## Protein content of untreated human NB1 neuroblastoma cells (1 to 555 of 6663)

NB1 is a human neuroblastoma cell line with active signalling through the ALK receptor tyrosine kinase. Here, unstimulated NB1 cells grown in serum-containing medium were lysed whole and their proteins measured. These cells are the baseline for experiments that stimulate ALK with its ligand ALKAL2.

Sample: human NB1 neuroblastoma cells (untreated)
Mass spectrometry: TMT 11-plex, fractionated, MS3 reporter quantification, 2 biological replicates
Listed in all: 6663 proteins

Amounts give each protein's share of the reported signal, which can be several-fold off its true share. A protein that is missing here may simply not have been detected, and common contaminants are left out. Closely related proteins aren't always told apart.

| gene | amount (%) |
| --- | --- |
| AHNAK | 0.62 |
| PLEC | 0.5 |
| DYNC1H1 | 0.4 |
| PRKDC | 0.31 |
| VIM | 0.26 |
| FASN | 0.25 |
| MYH9 | 0.24 |
| SPTAN1 | 0.23 |
| EEF2 | 0.21 |
| LMNA | 0.21 |
| MAP1B | 0.21 |
| SPTBN1 | 0.2 |
| PKM | 0.2 |
| CLTC | 0.2 |
| PRPH | 0.2 |
| FLNA | 0.19 |
| ANK2 | 0.18 |
| GCN1 | 0.18 |
| HSPA8 | 0.18 |
| AKAP12 | 0.18 |
| GAPDH | 0.16 |
| NUMA1 | 0.16 |
| MYH10 | 0.16 |
| MKI67 | 0.15 |
| TLN1 | 0.15 |
| HSP90B1 | 0.15 |
| DST | 0.15 |
| ACLY | 0.15 |
| P4HB | 0.15 |
| HSPD1 | 0.15 |
| HSPA5 | 0.15 |
| CAND1 | 0.14 |
| NCL | 0.14 |
| HSPA9 | 0.14 |
| PRPF8 | 0.14 |
| TPR | 0.14 |
| HSPA4 | 0.14 |
| STIP1 | 0.14 |
| ANXA6 | 0.13 |
| LRPPRC | 0.13 |
| HUWE1 | 0.13 |
| MACF1 | 0.13 |
| VCP | 0.13 |
| PDIA4 | 0.13 |
| MAP4 | 0.13 |
| AARS1 | 0.13 |
| VCL | 0.13 |
| SNRNP200 | 0.12 |
| SYNE2 | 0.12 |
| ADAR | 0.12 |
| CKAP5 | 0.12 |
| HNRNPU | 0.12 |
| NNT | 0.12 |
| CCT8 | 0.12 |
| MSN | 0.12 |
| HK1 | 0.12 |
| EPRS1 | 0.12 |
| CCT2 | 0.11 |
| UBR4 | 0.11 |
| HYOU1 | 0.11 |
| HNRNPA2B1 | 0.11 |
| UCHL1 | 0.11 |
| ENO1 | 0.11 |
| MAP1A | 0.11 |
| XRCC6 | 0.11 |
| MDH2 | 0.11 |
| RRBP1 | 0.11 |
| XPO1 | 0.11 |
| CCT7 | 0.11 |
| PDIA3 | 0.1 |
| KTN1 | 0.1 |
| DHX9 | 0.1 |
| ANXA2 | 0.1 |
| HSP90AA1 | 0.1 |
| HNRNPK | 0.1 |
| ATP5F1A | 0.099 |
| CKB | 0.099 |
| UBA1 | 0.097 |
| TFRC | 0.097 |
| H4C1 | 0.097 |
| NES | 0.097 |
| LARS1 | 0.095 |
| PPIA | 0.094 |
| IARS1 | 0.094 |
| LCLAT1 | 0.094 |
| MAP2 | 0.093 |
| XRCC5 | 0.093 |
| EIF3A | 0.093 |
| SND1 | 0.093 |
| CAD | 0.092 |
| VGF | 0.091 |
| EIF4G1 | 0.091 |
| PARP1 | 0.091 |
| IMMT | 0.09 |
| ZNF512 | 0.09 |
| TUFM | 0.09 |
| CCT5 | 0.089 |
| YWHAE | 0.089 |
| VARS1 | 0.089 |
| PRUNE2 | 0.088 |
| PSAP | 0.088 |
| CANX | 0.087 |
| NSF | 0.087 |
| TPI1 | 0.087 |
| ITPR1 | 0.087 |
| CCT3 | 0.087 |
| SUPT16H | 0.087 |
| PFN1 | 0.087 |
| ILF3 | 0.085 |
| FKBP4 | 0.085 |
| DDB1 | 0.084 |
| HDGF | 0.084 |
| COPA | 0.084 |
| TP53BP1 | 0.084 |
| HNRNPUL2 | 0.084 |
| SCGN | 0.083 |
| ATP2A2 | 0.082 |
| NONO | 0.082 |
| SF3B3 | 0.082 |
| TKT | 0.082 |
| GTF2I | 0.082 |
| PGK1 | 0.082 |
| ACTN4 | 0.082 |
| MYO1B | 0.081 |
| CALR | 0.081 |
| TOP2B | 0.081 |
| HADHA | 0.081 |
| HNRNPM | 0.081 |
| GANAB | 0.081 |
| GOLGB1 | 0.081 |
| MDN1 | 0.08 |
| GSTP1 | 0.08 |
| DCTN1 | 0.08 |
| DPYSL2 | 0.079 |
| ATP1A1 | 0.079 |
| ACACA | 0.079 |
| FLNB | 0.079 |
| HDLBP | 0.079 |
| IFI16 | 0.079 |
| PRRC2C | 0.078 |
| SMC1A | 0.078 |
| RANBP2 | 0.078 |
| SYNM | 0.077 |
| ALDOA | 0.077 |
| MTHFD1 | 0.077 |
| RPN1 | 0.076 |
| ATIC | 0.076 |
| NEFL | 0.076 |
| PPIB | 0.076 |
| PYGB | 0.076 |
| DARS1 | 0.076 |
| ATP5F1B | 0.075 |
| HADHB | 0.075 |
| CHD4 | 0.075 |
| LMNB1 | 0.075 |
| CCT4 | 0.075 |
| HNRNPL | 0.074 |
| PFKM | 0.074 |
| INA | 0.074 |
| UGGT1 | 0.074 |
| NEFM | 0.074 |
| DHX15 | 0.073 |
| DDX21 | 0.073 |
| KIF5B | 0.073 |
| UBA6 | 0.072 |
| TPP2 | 0.072 |
| ASS1 | 0.072 |
| FSCN1 | 0.072 |
| OPA1 | 0.072 |
| CSE1L | 0.071 |
| DHX30 | 0.071 |
| MATR3 | 0.071 |
| PRDX6 | 0.071 |
| IQGAP1 | 0.071 |
| SRRM2 | 0.071 |
| PSMD1 | 0.07 |
| CKAP4 | 0.07 |
| GLG1 | 0.07 |
| ACTN1 | 0.07 |
| DPYSL3 | 0.07 |
| L1CAM | 0.07 |
| GPI | 0.069 |
| IGF2R | 0.069 |
| LMNB2 | 0.069 |
| MCM3 | 0.068 |
| NPM1 | 0.068 |
| NDUFS1 | 0.068 |
| SACM1L | 0.068 |
| SLC4A1AP | 0.068 |
| HSPA1A | 0.067 |
| HSPA4L | 0.067 |
| EZR | 0.067 |
| USP9X | 0.066 |
| SFPQ | 0.066 |
| LDHA | 0.066 |
| IARS2 | 0.066 |
| BAZ1B | 0.066 |
| CLASP1 | 0.066 |
| TRIM28 | 0.066 |
| HSPE1 | 0.065 |
| AP3D1 | 0.064 |
| LARP1 | 0.064 |
| SF3B1 | 0.064 |
| TCP1 | 0.064 |
| MIA3 | 0.064 |
| SEC31A | 0.064 |
| PPM1G | 0.063 |
| ALK | 0.063 |
| RPS3 | 0.063 |
| KARS1 | 0.063 |
| VDAC2 | 0.063 |
| SMC2 | 0.063 |
| HTATSF1 | 0.063 |
| ATP6V1A | 0.062 |
| ARPC2 | 0.062 |
| VDAC1 | 0.062 |
| GPRIN1 | 0.062 |
| CEP170 | 0.062 |
| CCT6A | 0.062 |
| ACO2 | 0.062 |
| TRAP1 | 0.061 |
| UBAP2L | 0.061 |
| NUP205 | 0.061 |
| LIMCH1 | 0.061 |
| PDCD6IP | 0.06 |
| GOLGA3 | 0.06 |
| GOLGA4 | 0.06 |
| ACAT1 | 0.06 |
| SVIL | 0.06 |
| FH | 0.06 |
| EEF1G | 0.06 |
| IDE | 0.06 |
| MTCL3 | 0.059 |
| CSPG4 | 0.059 |
| HK2 | 0.059 |
| PABPC1 | 0.059 |
| PRDX2 | 0.059 |
| DIDO1 | 0.058 |
| GDI1 | 0.058 |
| CSDE1 | 0.058 |
| YWHAZ | 0.058 |
| DOCK5 | 0.058 |
| ZNF638 | 0.057 |
| HSP90AB1 | 0.057 |
| GLUD1 | 0.057 |
| PSIP1 | 0.057 |
| SMC3 | 0.057 |
| ACTB | 0.057 |
| CNOT1 | 0.056 |
| TARS1 | 0.056 |
| CENPF | 0.056 |
| PRKCSH | 0.056 |
| MCM6 | 0.056 |
| CRYBG3 | 0.056 |
| HNRNPDL | 0.055 |
| ECHS1 | 0.055 |
| TNKS1BP1 | 0.055 |
| CTTN | 0.055 |
| DNM1L | 0.055 |
| SRP68 | 0.055 |
| KHSRP | 0.055 |
| ITGB1 | 0.055 |
| FARSB | 0.054 |
| DPYSL4 | 0.054 |
| GEMIN5 | 0.054 |
| WDR1 | 0.054 |
| LIMA1 | 0.054 |
| AHCY | 0.054 |
| PDS5A | 0.054 |
| PRDX1 | 0.054 |
| TOP1 | 0.054 |
| EEA1 | 0.054 |
| PSMD2 | 0.054 |
| POLR2A | 0.054 |
| RPS3A | 0.054 |
| RTN4 | 0.054 |
| AGL | 0.054 |
| PA2G4 | 0.053 |
| PDS5B | 0.053 |
| CHAMP1 | 0.053 |
| SART3 | 0.053 |
| ALDH7A1 | 0.053 |
| EIF4G2 | 0.053 |
| OXCT1 | 0.053 |
| KIF5C | 0.053 |
| LONP1 | 0.053 |
| SMARCA5 | 0.053 |
| CAMSAP2 | 0.053 |
| SPAG9 | 0.052 |
| FERMT2 | 0.052 |
| RPL3 | 0.052 |
| PLAA | 0.052 |
| CPT1A | 0.052 |
| GOT2 | 0.052 |
| IDH1 | 0.052 |
| SF3A1 | 0.052 |
| IPO9 | 0.052 |
| COPB1 | 0.052 |
| NUP93 | 0.052 |
| COPG1 | 0.052 |
| HSPH1 | 0.052 |
| SUGP2 | 0.052 |
| DDX23 | 0.052 |
| PSMD3 | 0.052 |
| SPTBN2 | 0.051 |
| ATP13A1 | 0.051 |
| LDHB | 0.051 |
| BCAP31 | 0.051 |
| TOP2A | 0.051 |
| KPNB1 | 0.051 |
| QARS1 | 0.051 |
| SAE1 | 0.05 |
| NPEPPS | 0.05 |
| YARS1 | 0.05 |
| RAD50 | 0.05 |
| PTPN23 | 0.05 |
| IPO5 | 0.05 |
| RTCB | 0.05 |
| VPS13C | 0.05 |
| ASCC3 | 0.05 |
| UQCRC1 | 0.05 |
| CS | 0.05 |
| DBN1 | 0.05 |
| MYO6 | 0.05 |
| SON | 0.05 |
| ITGA6 | 0.05 |
| XPO5 | 0.05 |
| MCM7 | 0.05 |
| NAV1 | 0.049 |
| CRMP1 | 0.049 |
| IDH2 | 0.049 |
| HNRNPH1 | 0.049 |
| NCAM1 | 0.049 |
| PDCD11 | 0.049 |
| PSMC3 | 0.049 |
| PGAM1 | 0.049 |
| API5 | 0.049 |
| ALDH1L2 | 0.049 |
| POR | 0.049 |
| CBSL | 0.049 |
| LETM1 | 0.049 |
| TCOF1 | 0.049 |
| HEATR1 | 0.049 |
| NSUN2 | 0.049 |
| AKAP9 | 0.049 |
| TOR1AIP1 | 0.049 |
| DDX46 | 0.049 |
| EIF3L | 0.048 |
| HNRNPA1 | 0.048 |
| ITPR2 | 0.048 |
| HNRNPD | 0.048 |
| CCAR2 | 0.048 |
| ALDH18A1 | 0.048 |
| RUVBL1 | 0.048 |
| KLC1 | 0.048 |
| SMC4 | 0.048 |
| LAP3 | 0.048 |
| SSB | 0.048 |
| HSPB1 | 0.048 |
| CAST | 0.048 |
| RARS1 | 0.048 |
| CAP1 | 0.048 |
| ST13 | 0.048 |
| PRPF6 | 0.048 |
| GART | 0.048 |
| COPB2 | 0.048 |
| HNRNPF | 0.048 |
| EDC4 | 0.048 |
| RBM12B | 0.048 |
| NOLC1 | 0.048 |
| EIF3B | 0.048 |
| GDI2 | 0.048 |
| HCFC1 | 0.048 |
| CDC42BPB | 0.048 |
| DDX5 | 0.048 |
| RPL6 | 0.048 |
| RO60 | 0.047 |
| RRM1 | 0.047 |
| PRRC2A | 0.047 |
| GARS1 | 0.047 |
| DPP3 | 0.047 |
| AIFM1 | 0.047 |
| STRAP | 0.047 |
| GRIPAP1 | 0.047 |
| EML4 | 0.046 |
| DLD | 0.046 |
| SRP72 | 0.046 |
| AP3B2 | 0.046 |
| USP5 | 0.046 |
| SERPINH1 | 0.046 |
| SARM1 | 0.046 |
| PUF60 | 0.046 |
| MDC1 | 0.046 |
| PPP2R1A | 0.046 |
| CHGA | 0.046 |
| NIPBL | 0.046 |
| RUVBL2 | 0.046 |
| SRSF1 | 0.046 |
| PSMA1 | 0.046 |
| NUP98 | 0.046 |
| YWHAG | 0.046 |
| SLC25A13 | 0.046 |
| ACADVL | 0.045 |
| COPS4 | 0.045 |
| MACROH2A1 | 0.045 |
| SSRP1 | 0.045 |
| DNMT1 | 0.045 |
| TOMM70 | 0.045 |
| UBA2 | 0.045 |
| RAB7A | 0.045 |
| AP1G1 | 0.045 |
| SNRNP70 | 0.045 |
| SRRT | 0.045 |
| UQCRC2 | 0.045 |
| FAM120A | 0.045 |
| DNAJC13 | 0.045 |
| RAB3GAP2 | 0.045 |
| SKIC3 | 0.045 |
| USO1 | 0.044 |
| WNK1 | 0.044 |
| TALDO1 | 0.044 |
| FKBP10 | 0.044 |
| SEPTIN9 | 0.044 |
| HNRNPH3 | 0.044 |
| ATP5F1C | 0.044 |
| FLII | 0.044 |
| ERC1 | 0.044 |
| MCM5 | 0.044 |
| RPL13A | 0.044 |
| MCM2 | 0.044 |
| DDX1 | 0.044 |
| PITRM1 | 0.044 |
| ERP29 | 0.044 |
| PRDX3 | 0.044 |
| ATP2B4 | 0.044 |
| GMPS | 0.044 |
| TLN2 | 0.044 |
| SEC23IP | 0.044 |
| TH | 0.044 |
| EIF4B | 0.044 |
| SERBP1 | 0.044 |
| EIF3I | 0.043 |
| PBRM1 | 0.043 |
| USP7 | 0.043 |
| DDX17 | 0.043 |
| NUDC | 0.043 |
| NCKAP1 | 0.043 |
| MTREX | 0.043 |
| HNRNPUL1 | 0.043 |
| GAPVD1 | 0.043 |
| VDAC3 | 0.043 |
| ELMO2 | 0.043 |
| PEBP1 | 0.043 |
| RIF1 | 0.043 |
| DCTN2 | 0.042 |
| PCNA | 0.042 |
| POLR2B | 0.042 |
| PCM1 | 0.042 |
| EEF1A1 | 0.042 |
| ACIN1 | 0.042 |
| SEPTIN2 | 0.042 |
| RACK1 | 0.042 |
| G3BP1 | 0.042 |
| YWHAH | 0.042 |
| EFTUD2 | 0.042 |
| ZC3HAV1 | 0.042 |
| ECPAS | 0.042 |
| GTPBP4 | 0.042 |
| BOD1L1 | 0.042 |
| PRKCA | 0.042 |
| NCBP1 | 0.042 |
| KIF1A | 0.042 |
| CAP2 | 0.042 |
| DYNC1LI2 | 0.042 |
| CLIC1 | 0.041 |
| RTN1 | 0.041 |
| UPF1 | 0.041 |
| PCNT | 0.041 |
| CUL3 | 0.041 |
| VPS35 | 0.041 |
| TRIP11 | 0.041 |
| AHSA1 | 0.041 |
| NASP | 0.041 |
| PRPF3 | 0.041 |
| CLUH | 0.041 |
| CNTN1 | 0.041 |
| RBM12 | 0.041 |
| PPP6R3 | 0.041 |
| EIF2S3 | 0.041 |
| COX4I1 | 0.041 |
| AK2 | 0.041 |
| FUBP1 | 0.041 |
| LRRFIP1 | 0.041 |
| CACYBP | 0.041 |
| MACROH2A2 | 0.041 |
| LIG3 | 0.041 |
| POGZ | 0.04 |
| PSMD11 | 0.04 |
| KIDINS220 | 0.04 |
| EIF2S2 | 0.04 |
| CTNND1 | 0.04 |
| ANXA11 | 0.04 |
| SLK | 0.04 |
| TCERG1 | 0.04 |
| SRPRA | 0.04 |
| ATXN2L | 0.04 |
| HNRNPR | 0.04 |
| PACSIN2 | 0.04 |
| FKBP5 | 0.04 |
| GTF3C1 | 0.04 |
| CCAR1 | 0.04 |
| LGALS1 | 0.04 |
| RPS19 | 0.04 |
| ATP1A3 | 0.04 |
| ANXA7 | 0.04 |
| PSAT1 | 0.04 |
| SMARCA4 | 0.04 |
| CLASP2 | 0.04 |
| NOMO2 | 0.04 |
| HSD17B4 | 0.04 |
| ESYT1 | 0.04 |
| DOCK7 | 0.039 |
| PAICS | 0.039 |
| ALDH9A1 | 0.039 |
| RPS4X | 0.039 |
| TRIO | 0.039 |
| PARK7 | 0.039 |
| SACS | 0.039 |
| HNRNPA3 | 0.039 |
| UBE2O | 0.039 |
| EPS15L1 | 0.039 |
| TRRAP | 0.039 |
| RPLP0 | 0.039 |
| EEF1B2 | 0.039 |
| ANKFY1 | 0.039 |
| NOP56 | 0.039 |
| SEC63 | 0.039 |
| RECQL | 0.039 |
| RPL9 | 0.039 |
| APEX1 | 0.039 |
| BPTF | 0.039 |
| MICAL1 | 0.039 |
| OGT | 0.039 |
| RAP1GDS1 | 0.039 |
| XPO7 | 0.038 |
| UBR5 | 0.038 |
| SHMT2 | 0.038 |
| RABEP1 | 0.038 |
| TRMT10C | 0.038 |
| SF3B2 | 0.038 |
| NEFH | 0.038 |
| NME1 | 0.038 |
| PPA1 | 0.038 |
| ACAA2 | 0.038 |
| RPL5 | 0.038 |

The most intense proteins are large cytoskeletal and scaffold proteins such as AHNAK, plectin, dynein heavy chain and spectrins, together with common housekeeping proteins like GAPDH, EEF2, HSPA8 and pyruvate kinase. The neuronal intermediate filament peripherin and the microtubule-associated protein MAP1B also rank high, in keeping with the neural-crest origin of neuroblastoma. Values are each protein's share of the total measured signal, not absolute amounts.